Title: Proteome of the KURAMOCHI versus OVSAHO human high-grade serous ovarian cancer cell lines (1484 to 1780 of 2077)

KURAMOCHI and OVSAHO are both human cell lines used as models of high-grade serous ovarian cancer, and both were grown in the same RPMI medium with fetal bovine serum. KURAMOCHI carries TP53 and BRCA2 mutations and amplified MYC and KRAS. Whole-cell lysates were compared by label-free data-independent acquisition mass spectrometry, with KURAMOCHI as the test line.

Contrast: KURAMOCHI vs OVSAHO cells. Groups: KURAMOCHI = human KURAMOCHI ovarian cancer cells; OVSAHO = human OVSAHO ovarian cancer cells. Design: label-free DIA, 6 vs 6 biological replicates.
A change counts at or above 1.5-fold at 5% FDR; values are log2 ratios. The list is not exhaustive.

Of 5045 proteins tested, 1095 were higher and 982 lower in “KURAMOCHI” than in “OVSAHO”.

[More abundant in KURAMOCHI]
MTAP (S-methyl-5'-thioadenosine phosphorylase): +0.9, 6/6 agree; STXBP1 (Syntaxin-binding protein 1): +0.9, 6/6 agree; ITSN1 (Intersectin-1): +0.9, 6/6 agree; HP1BP3 (Heterochromatin protein 1-binding protein 3): +0.9, 6/6 agree; DAD1 (Dolichyl-diphosphooligosaccharide--protein glycosyltransferase subunit DAD1): +0.9, 6/6 agree; DIABLO (Diablo IAP-binding mitochondrial protein): +0.9, 6/6 agree; RABEP1 (Rab GTPase-binding effector protein 1): +0.9, 6/6 agree; MCM7 (DNA replication licensing factor MCM7): +0.9, 6/6 agree; PPFIBP1 (Liprin-beta-1): +0.9, 6/6 agree; GNAI1 (Guanine nucleotide-binding protein G(i) subunit alpha-1): +0.9, 6/6 agree; TOM1 (Target of Myb1 membrane trafficking protein): +0.9, 6/6 agree; PAFAH1B1 (Platelet-activating factor acetylhydrolase IB subunit beta): +0.9, 6/6 agree; DNAAF10 (Dynein axonemal assembly factor 10): +0.9, 6/6 agree; WDFY1 (WD repeat and FYVE domain-containing protein 1): +0.9, 6/6 agree; TP53BP2 (Apoptosis-stimulating of p53 protein 2): +0.9, 6/6 agree; RAI14 (Ankycorbin): +0.9, 6/6 agree; WWTR1 (WW domain-containing transcription regulator protein 1): +0.9, 6/6 agree; CHTOP (Chromatin target of PRMT1 protein): +0.9, 6/6 agree; PYGL (Glycogen phosphorylase, liver form): +0.9, 6/6 agree; BIRC2 (Baculoviral IAP repeat-containing protein 2): +0.9, 6/6 agree; AFDN (Afadin): +0.9, 6/6 agree; ARPC3 (Actin-related protein 2/3 complex subunit 3): +0.9, 6/6 agree; WDR26 (WD repeat-containing protein 26): +0.9, 6/6 agree; METTL16 (RNA N(6)-adenosine-methyltransferase METTL16): +0.9, 6/6 agree; MTPN (Myotrophin): +0.9, 6/6 agree; CRELD2 (Protein disulfide isomerase CRELD2): +0.9, 4/4 agree; SMC5 (Structural maintenance of chromosomes protein 5): +0.9, 6/6 agree; LRRC57 (Leucine-rich repeat-containing protein 57): +0.9, 6/6 agree; YWHAH (14-3-3 protein eta): +0.9, 6/6 agree.
DOHH (Deoxyhypusine hydroxylase): +0.9, 6/6 agree; RAB14 (Ras-related protein Rab-14): +0.9, 6/6 agree; DUSP3 (Dual specificity protein phosphatase 3): +0.9, 6/6 agree; PTPRS (Receptor-type tyrosine-protein phosphatase S): +0.9, 6/6 agree; RAB29 (Ras-related protein Rab-7L1): +0.9, 6/6 agree; CORO1C (Coronin-1C): +0.9, 6/6 agree; ITGB5 (Integrin beta-5): +0.9, 6/6 agree; SLC27A4 (Long-chain fatty acid transport protein 4): +0.9, 6/6 agree; QPCTL (Glutaminyl-peptide cyclotransferase-like protein): +0.9, 6/6 agree; FXR2 (RNA-binding protein FXR2): +0.9, 6/6 agree; TJP2 (Tight junction protein 2): +0.9, 6/6 agree; GATC (Glutamyl-tRNA(Gln) amidotransferase subunit C, mitochondrial): +0.9, 6/6 agree; NMNAT1 (Nicotinamide/nicotinic acid mononucleotide adenylyltransferase 1): +0.9, 6/6 agree; DSCC1 (Sister chromatid cohesion protein DCC1): +0.9, 6/6 agree; RAP1GAP (Rap1 GTPase-activating protein 1): +0.9, 6/6 agree; CAPZA1 (F-actin-capping protein subunit alpha-1): +0.9, 6/6 agree; PEX19 (Peroxisomal biogenesis factor 19): +0.9, 6/6 agree; TCEA1 (Transcription elongation factor A protein 1): +0.9, 6/6 agree; SUN1 (SUN domain-containing protein 1): +0.9, 6/6 agree; PHLDB1 (Pleckstrin homology-like domain family B member 1): +0.9, 6/6 agree; ATL2 (Atlastin-2): +0.9, 6/6 agree; RPA2 (Replication protein A 32 kDa subunit): +0.9, 6/6 agree; SSH3 (Protein phosphatase Slingshot homolog 3): +0.9, 6/6 agree; HSDL2 (Hydroxysteroid dehydrogenase-like protein 2): +0.9, 6/6 agree; STX17 (Syntaxin-17): +0.9, 3/3 agree; LAP3 (Cytosol aminopeptidase): +0.9, 6/6 agree; ARPC2 (Actin-related protein 2/3 complex subunit 2): +0.9, 6/6 agree; NEDD8 (Ubiquitin-like protein NEDD8): +0.9, 6/6 agree; LMF2 (Lipase maturation factor 2): +0.9, 6/6 agree.
PNP (Purine nucleoside phosphorylase): +0.9, 6/6 agree; PDXK (Pyridoxal kinase): +0.9, 6/6 agree; ATOX1 (Copper transport protein ATOX1): +0.9, 6/6 agree; KLC1 (Kinesin light chain 1): +0.9, 6/6 agree; HDGFL2 (Hepatoma-derived growth factor-related protein 2): +0.9, 6/6 agree; S100A16 (Protein S100-A16): +0.8, 6/6 agree; IFIT3 (Interferon-induced protein with tetratricopeptide repeats 3): +0.8, 6/6 agree; DYNC2LI1 (Cytoplasmic dynein 2 light intermediate chain 1): +0.8, 6/6 agree; ARPC4 (Actin-related protein 2/3 complex subunit 4): +0.8, 6/6 agree; HSPH1 (Heat shock protein 105 kDa): +0.8, 6/6 agree; STX5 (Syntaxin-5): +0.8, 6/6 agree; TRIOBP (TRIO and F-actin-binding protein): +0.8, 6/6 agree; SEC23A (Protein transport protein Sec23A): +0.8, 6/6 agree; TES (Testin): +0.8, 6/6 agree; RCN3 (Reticulocalbin-3): +0.8, 6/6 agree; ACP6 (Lysophosphatidic acid phosphatase type 6): +0.8, 5/5 agree; MYO10 (Unconventional myosin-X): +0.8, 6/6 agree; KTN1 (Kinectin): +0.8, 6/6 agree; PI4KA (Phosphatidylinositol 4-kinase alpha): +0.8, 6/6 agree; P4HA1 (Prolyl 4-hydroxylase subunit alpha-1): +0.8, 6/6 agree; FAM20B (Glycosaminoglycan xylosylkinase): +0.8, 6/6 agree; MRPS33 (Small ribosomal subunit protein mS33): +0.8, 6/6 agree; MTA3 (Metastasis-associated protein MTA3): +0.8, 6/6 agree; ELOC (Elongin-C): +0.8, 6/6 agree; APLP2 (Amyloid beta precursor like protein 2): +0.8, 6/6 agree; PDPR (Pyruvate dehydrogenase phosphatase regulatory subunit, mitochondrial): +0.8, 6/6 agree; YPEL5 (Protein yippee-like 5): +0.8, 6/6 agree; MXRA7 (Matrix-remodeling-associated protein 7): +0.8, 6/6 agree; ANXA5 (Annexin A5): +0.8, 6/6 agree.
DYNC1I2 (Cytoplasmic dynein 1 intermediate chain 2): +0.8, 6/6 agree; FNTB (Protein farnesyltransferase subunit beta): +0.8, 6/6 agree; SEPTIN2 (Septin-2): +0.8, 6/6 agree; SHMT1 (Serine hydroxymethyltransferase, cytosolic): +0.8, 6/6 agree; ASAH1 (Acid ceramidase): +0.8, 6/6 agree; PHIP (PH-interacting protein): +0.8, 6/6 agree; HTT (Huntingtin): +0.8, 6/6 agree; MAP4 (Microtubule-associated protein 4): +0.8, 6/6 agree; TSPO (Translocator protein): +0.8, 6/6 agree; MESD (LRP chaperone MESD): +0.8, 6/6 agree; TBC1D10B (TBC1 domain family member 10B): +0.8, 6/6 agree; ENSA (Alpha-endosulfine): +0.8, 6/6 agree; DOCK7 (Dedicator of cytokinesis protein 7): +0.8, 6/6 agree; CYFIP2 (Cytoplasmic FMR1-interacting protein 2): +0.8, 5/6 agree; SPAST (Spastin): +0.8, 6/6 agree; SUCLG1 (Succinate--CoA ligase [ADP/GDP-forming] subunit alpha, mitochondrial): +0.8, 6/6 agree; POP1 (Ribonucleases P/MRP protein subunit POP1): +0.8, 6/6 agree; IL1RAP (Interleukin-1 receptor accessory protein): +0.8, 5/6 agree; KYAT3 (Kynurenine--oxoglutarate transaminase 3): +0.8, 6/6 agree; GTF2F1 (General transcription factor IIF subunit 1): +0.8, 6/6 agree; SPNS1 (Protein spinster homolog 1): +0.8, 6/6 agree; HDLBP (Vigilin): +0.8, 6/6 agree; ASCC2 (Activating signal cointegrator 1 complex subunit 2): +0.8, 6/6 agree; TPD52 (Tumor protein D52): +0.8, 6/6 agree; NUP88 (Nuclear pore complex protein Nup88): +0.8, 6/6 agree; FYTTD1 (UAP56-interacting factor): +0.8, 6/6 agree; TGOLN2 (Trans-Golgi network integral membrane protein 2): +0.8, 6/6 agree; PKM (Pyruvate kinase PKM): +0.8, 6/6 agree; FOCAD (Focadhesin): +0.8, 6/6 agree.
CASP8 (Caspase-8): +0.8, 6/6 agree; RARS2 (Probable arginine--tRNA ligase, mitochondrial): +0.8, 6/6 agree; GLE1 (mRNA export factor GLE1): +0.8, 5/5 agree; YWHAG (14-3-3 protein gamma): +0.8, 6/6 agree; TRAPPC9 (Trafficking protein particle complex subunit 9): +0.8, 6/6 agree; TMEM109 (Voltage-gated monoatomic cation channel TMEM109): +0.8, 6/6 agree; EHMT2 (Histone-lysine N-methyltransferase EHMT2): +0.8, 6/6 agree; NUP58 (Nucleoporin p58/p45): +0.8, 6/6 agree; ATG7 (Ubiquitin-like modifier-activating enzyme ATG7): +0.8, 6/6 agree; SEPTIN7 (Septin-7): +0.8, 6/6 agree; STT3B (Dolichyl-diphosphooligosaccharide--protein glycosyltransferase subunit STT3B): +0.8, 6/6 agree; DPF2 (Zinc finger protein ubi-d4): +0.8, 6/6 agree; PRKDC (DNA-dependent protein kinase catalytic subunit): +0.8, 6/6 agree; FOXRED1 (FAD-dependent oxidoreductase domain-containing protein 1): +0.8, 6/6 agree; MRM3 (rRNA methyltransferase 3, mitochondrial): +0.8, 6/6 agree; TFG (Protein TFG): +0.8, 6/6 agree; TPM3 (Tropomyosin alpha-3 chain): +0.8, 6/6 agree; SH3KBP1 (SH3 domain-containing kinase-binding protein 1): +0.8, 6/6 agree; COX6C (Cytochrome c oxidase subunit 6C): +0.8, 6/6 agree; PAX8 (Paired box protein Pax-8): +0.8, 6/6 agree; PLEKHF2 (Pleckstrin homology domain-containing family F member 2): +0.8, 6/6 agree; DHCR7 (7-dehydrocholesterol reductase): +0.8, 6/6 agree; PUF60 (Poly(U)-binding-splicing factor PUF60): +0.8, 6/6 agree; SLC30A7 (Zinc transporter 7): +0.8, 6/6 agree; AGFG2 (Arf-GAP domain and FG repeat-containing protein 2): +0.8, 6/6 agree; SCARB2 (Lysosome membrane protein 2): +0.8, 6/6 agree; SEPTIN11 (Septin-11): +0.8, 6/6 agree; CCDC51 (Mitochondrial potassium channel): +0.8, 6/6 agree; ALDH16A1 (Aldehyde dehydrogenase family 16 member A1): +0.8, 6/6 agree.
WDR54 (WD repeat-containing protein 54): +0.8, 6/6 agree; CTBP1 (C-terminal-binding protein 1): +0.8, 6/6 agree; CDC42BPA (Serine/threonine-protein kinase MRCK alpha): +0.8, 6/6 agree.

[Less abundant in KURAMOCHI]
DAXX (Death domain-associated protein 6): -0.8, 3/3 agree; STAT2 (Signal transducer and activator of transcription 2): -0.8, 6/6 agree; FAF1 (FAS-associated factor 1): -0.8, 6/6 agree; SF3B4 (Splicing factor 3B subunit 4): -0.8, 6/6 agree; COPS7A (COP9 signalosome complex subunit 7a): -0.8, 6/6 agree; HSP90B1 (Endoplasmin): -0.8, 6/6 agree; CHPF2 (Chondroitin sulfate glucuronyltransferase): -0.8, 3/3 agree; HSP90AB1 (Heat shock protein HSP 90-beta): -0.8, 6/6 agree; MGAT1 (Alpha-1,3-mannosyl-glycoprotein 2-beta-N-acetylglucosaminyltransferase): -0.8, 6/6 agree; WDR13 (WD repeat-containing protein 13): -0.8, 4/4 agree; NUDT2 (Bis(5'-nucleosyl)-tetraphosphatase [asymmetrical]): -0.8, 6/6 agree; RAD23A (UV excision repair protein RAD23 homolog A): -0.8, 6/6 agree; SPON1 (Spondin-1): -0.8, 6/6 agree; NADSYN1 (Glutamine-dependent NAD(+) synthetase): -0.8, 5/5 agree; SSBP1 (Single-stranded DNA-binding protein, mitochondrial): -0.8, 6/6 agree; PGS1 (CDP-diacylglycerol--glycerol-3-phosphate 3-phosphatidyltransferase, mitochondrial): -0.8, 2/2 agree; NSDHL (Sterol-4-alpha-carboxylate 3-dehydrogenase, decarboxylating): -0.8, 6/6 agree; LMBR1 (Limb region 1 protein homolog): -0.8, 6/6 agree; HIF1AN (Hypoxia-inducible factor 1-alpha inhibitor): -0.8, 6/6 agree; BMP7 (Bone morphogenetic protein 7): -0.8, 4/4 agree; UBXN7 (UBX domain-containing protein 7): -0.8, 6/6 agree; GLB1 (Beta-galactosidase): -0.8, 6/6 agree; NDUFS2 (NADH dehydrogenase [ubiquinone] iron-sulfur protein 2, mitochondrial): -0.8, 6/6 agree; MRPL23 (Large ribosomal subunit protein uL23m): -0.8, 6/6 agree; VAMP7 (Vesicle-associated membrane protein 7): -0.8, 6/6 agree; COLGALT1 (Procollagen galactosyltransferase 1): -0.8, 6/6 agree; POLR2I (DNA-directed RNA polymerase II subunit RPB9): -0.8, 4/4 agree; TXLNG (Gamma-taxilin): -0.8, 6/6 agree; DCXR (L-xylulose reductase): -0.8, 6/6 agree; ATP6AP2 (Renin receptor): -0.8, 6/6 agree.
AKR1B1 (Aldo-keto reductase family 1 member B1): -0.8, 6/6 agree; BUD23 (18S rRNA (guanine-N(7))-methyltransferase): -0.8, 5/5 agree; SUPT5H (Transcription elongation factor SPT5): -0.8, 6/6 agree; SEC23B (Protein transport protein Sec23B): -0.8, 6/6 agree; DDX56 (Probable ATP-dependent RNA helicase DDX56): -0.8, 6/6 agree; EIF5 (Eukaryotic translation initiation factor 5): -0.8, 6/6 agree; LRATD2 (Protein LRATD2): -0.8, 6/6 agree; HSPA5 (Endoplasmic reticulum chaperone BiP): -0.8, 6/6 agree; APOOL (MICOS complex subunit MIC27): -0.8, 6/6 agree; HNRNPAB (Heterogeneous nuclear ribonucleoprotein A/B): -0.8, 6/6 agree; BET1L (BET1-like protein): -0.8, 6/6 agree; SUPT4H1 (Transcription elongation factor SPT4): -0.8, 6/6 agree; HPRT1 (Hypoxanthine-guanine phosphoribosyltransferase): -0.8, 6/6 agree; AHSA1 (Activator of 90 kDa heat shock protein ATPase homolog 1): -0.8, 6/6 agree; NOC2L (Nucleolar complex protein 2 homolog): -0.8, 6/6 agree; ECHS1 (Enoyl-CoA hydratase, mitochondrial): -0.8, 6/6 agree; MAGED2 (Melanoma-associated antigen D2): -0.8, 6/6 agree; EEF1A2 (Elongation factor 1-alpha 2): -0.8, 6/6 agree; SURF6 (Surfeit locus protein 6): -0.8, 5/5 agree; CPSF3 (Cleavage and polyadenylation specificity factor subunit 3): -0.8, 6/6 agree; AFG2A (ATPase family gene 2 protein homolog A): -0.7, 6/6 agree; NPC1 (NPC intracellular cholesterol transporter 1): -0.7, 6/6 agree; DNAJC19 (Mitochondrial import inner membrane translocase subunit TIM14): -0.7, 6/6 agree; PPP2R2A (Serine/threonine-protein phosphatase 2A 55 kDa regulatory subunit B alpha isoform): -0.7, 6/6 agree; SMNDC1 (Survival of motor neuron-related-splicing factor 30): -0.7, 6/6 agree; RALY (RNA-binding protein Raly): -0.7, 6/6 agree; CWC15 (Spliceosome-associated protein CWC15 homolog): -0.7, 6/6 agree; ANKLE2 (Ankyrin repeat and LEM domain-containing protein 2): -0.7, 5/5 agree; NAXD (ATP-dependent (S)-NAD(P)H-hydrate dehydratase): -0.7, 4/5 agree; WDR74 (WD repeat-containing protein 74): -0.7, 6/6 agree.
UTP18 (U3 small nucleolar RNA-associated protein 18 homolog): -0.7, 6/6 agree; PALM (Paralemmin-1): -0.7, 6/6 agree; GNL3 (Guanine nucleotide-binding protein-like 3): -0.7, 6/6 agree; APPL1 (DCC-interacting protein 13-alpha): -0.7, 6/6 agree; VPS35L (VPS35 endosomal protein-sorting factor-like): -0.7, 2/2 agree; DNTTIP2 (Deoxynucleotidyltransferase terminal-interacting protein 2): -0.7, 6/6 agree; PGLS (6-phosphogluconolactonase): -0.7, 6/6 agree; HIP1 (Huntingtin-interacting protein 1): -0.7, 6/6 agree; GRB2 (Growth factor receptor-bound protein 2): -0.7, 6/6 agree; LARP4B (La-related protein 4B): -0.7, 6/6 agree; TEX2 (Testis-expressed protein 2): -0.7, 5/5 agree; PIK3R4 (Phosphoinositide 3-kinase regulatory subunit 4): -0.7, 6/6 agree; SSBP3 (Single-stranded DNA-binding protein 3): -0.7, 6/6 agree; MTIF2 (Translation initiation factor IF-2, mitochondrial): -0.7, 6/6 agree; YBX1 (Y-box-binding protein 1): -0.7, 6/6 agree; AHCY (Adenosylhomocysteinase): -0.7, 6/6 agree; CACYBP (Calcyclin-binding protein): -0.7, 6/6 agree; SHOC2 (Leucine-rich repeat protein SHOC-2): -0.7, 6/6 agree; WASHC4 (WASH complex subunit 4): -0.7, 6/6 agree; LSR (Lipolysis-stimulated lipoprotein receptor): -0.7, 6/6 agree; POLR2J (DNA-directed RNA polymerase II subunit RPB11-a): -0.7, 6/6 agree; PSME3IP1 (PSME3-interacting protein): -0.7, 4/4 agree; PSMG1 (Proteasome assembly chaperone 1): -0.7, 6/6 agree; SNX27 (Sorting nexin-27): -0.7, 6/6 agree; SLC35B2 (Adenosine 3'-phospho 5'-phosphosulfate transporter 1): -0.7, 6/6 agree; ANXA11 (Annexin A11): -0.7, 6/6 agree; GALK1 (Galactokinase): -0.7, 6/6 agree; ACBD7 (Acyl-CoA-binding domain-containing protein 7): -0.7, 6/6 agree; EIF2S3 (Eukaryotic translation initiation factor 2 subunit 3): -0.7, 6/6 agree; LARP1 (La-related protein 1): -0.7, 6/6 agree.
AURKB (Aurora kinase B): -0.7, 5/5 agree; TIMM21 (Mitochondrial import inner membrane translocase subunit Tim21): -0.7, 6/6 agree; SFT2D2 (Vesicle transport protein SFT2B): -0.7, 6/6 agree; POLR1A (DNA-directed RNA polymerase I subunit RPA1): -0.7, 6/6 agree; NANS (N-acetylneuraminate-9-phosphate synthase): -0.7, 6/6 agree; LSG1 (Large subunit GTPase 1 homolog): -0.7, 6/6 agree; ABHD12 (Lysophosphatidylserine lipase ABHD12): -0.7, 6/6 agree; UBAC2 (Ubiquitin-associated domain-containing protein 2): -0.7, 6/6 agree; SLC39A10 (Zinc transporter ZIP10): -0.7, 6/6 agree; VPS37A (Vacuolar protein sorting-associated protein 37A): -0.7, 6/6 agree; IFT27 (Intraflagellar transport protein 27 homolog): -0.7, 5/5 agree; CHMP4C (Charged multivesicular body protein 4c): -0.7, 6/6 agree; COA7 (Cytochrome c oxidase assembly factor 7): -0.7, 6/6 agree; PPM1G (Protein phosphatase 1G): -0.7, 6/6 agree; SPTBN2 (Spectrin beta chain, non-erythrocytic 2): -0.7, 6/6 agree; RBM34 (RNA-binding protein 34): -0.7, 6/6 agree; MOV10 (Helicase MOV-10): -0.7, 6/6 agree; TRIM29 (Tripartite motif-containing protein 29): -0.7, 3/3 agree; OGA (Protein O-GlcNAcase): -0.7, 6/6 agree; PCK2 (Phosphoenolpyruvate carboxykinase [GTP], mitochondrial): -0.7, 6/6 agree; GLRX5 (Glutaredoxin-related protein 5, mitochondrial): -0.7, 6/6 agree; EIF3K (Eukaryotic translation initiation factor 3 subunit K): -0.7, 6/6 agree; HUWE1 (E3 ubiquitin-protein ligase HUWE1): -0.7, 6/6 agree; NAT10 (RNA cytidine acetyltransferase): -0.7, 6/6 agree; ATP5F1D (ATP synthase F(1) complex subunit delta, mitochondrial): -0.7, 6/6 agree; EEA1 (Early endosome antigen 1): -0.7, 6/6 agree; NDUFB6 (NADH dehydrogenase [ubiquinone] 1 beta subcomplex subunit 6): -0.7, 5/5 agree; GGH (Gamma-glutamyl hydrolase): -0.7, 6/6 agree; PHB1 (Prohibitin 1): -0.7, 6/6 agree; NDUFS6 (NADH dehydrogenase [ubiquinone] iron-sulfur protein 6, mitochondrial): -0.7, 6/6 agree.
CSTF2 (Cleavage stimulation factor subunit 2): -0.7, 6/6 agree; UBE2T (Ubiquitin-conjugating enzyme E2 T): -0.7, 6/6 agree; IGBP1 (Immunoglobulin-binding protein 1): -0.7, 6/6 agree; SPTLC2 (Serine palmitoyltransferase 2): -0.7, 6/6 agree; GINS4 (DNA replication complex GINS protein SLD5): -0.7, 3/3 agree; SFXN1 (Sideroflexin-1): -0.7, 6/6 agree; ELP3 (Elongator complex protein 3): -0.7, 6/6 agree; DIP2B (Disco-interacting protein 2 homolog B): -0.7, 6/6 agree; SLC30A9 (Proton-coupled zinc antiporter SLC30A9, mitochondrial): -0.7, 6/6 agree; TMX2 (Thioredoxin-related transmembrane protein 2): -0.7, 6/6 agree; EFL1 (Elongation factor-like GTPase 1): -0.7, 6/6 agree; FAF2 (FAS-associated factor 2): -0.7, 6/6 agree; TRMT2A (tRNA (uracil-5-)-methyltransferase homolog A): -0.7, 4/4 agree; PRPS1 (Ribose-phosphate pyrophosphokinase 1): -0.7, 6/6 agree; RAB22A (Ras-related protein Rab-22A): -0.7, 6/6 agree; SNX2 (Sorting nexin-2): -0.7, 6/6 agree; TMEM120A (Transmembrane protein 120A): -0.7, 6/6 agree; KIFAP3 (Kinesin-associated protein 3): -0.7, 6/6 agree; MCMBP (Mini-chromosome maintenance complex-binding protein): -0.7, 6/6 agree; NUDCD2 (NudC domain-containing protein 2): -0.7, 6/6 agree; ARAF (Serine/threonine-protein kinase A-Raf): -0.7, 6/6 agree; SCARB1 (Scavenger receptor class B member 1): -0.7, 5/5 agree; POMGNT1 (Protein O-linked-mannose beta-1,2-N-acetylglucosaminyltransferase 1): -0.7, 6/6 agree; CHORDC1 (Cysteine and histidine-rich domain-containing protein 1): -0.7, 6/6 agree; SAMHD1 (Deoxynucleoside triphosphate triphosphohydrolase SAMHD1): -0.7, 6/6 agree; ZFYVE16 (Zinc finger FYVE domain-containing protein 16): -0.7, 5/5 agree; FASN (Fatty acid synthase): -0.7, 6/6 agree; TMLHE (Trimethyllysine dioxygenase, mitochondrial): -0.7, 6/6 agree; UBE2R2 (Ubiquitin-conjugating enzyme E2 R2): -0.7, 4/5 agree.